## MYDGF (Uncharacterized protein) in Callithrix jacchus

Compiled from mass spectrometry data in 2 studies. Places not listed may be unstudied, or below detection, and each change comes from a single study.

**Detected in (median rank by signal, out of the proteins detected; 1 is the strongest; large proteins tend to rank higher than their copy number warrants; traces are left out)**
testis | no. 440 of 2500 (1 study)
testicular peritubular cells | no. 790 of 2200 (1 study)

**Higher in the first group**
bleomycin (25 µg/ml, 24 h, analysed after 10 days) vs DMSO vehicle — immortalized marmoset testicular peritubular cells (iMKTPC) in culture — 1.7-fold (n=4)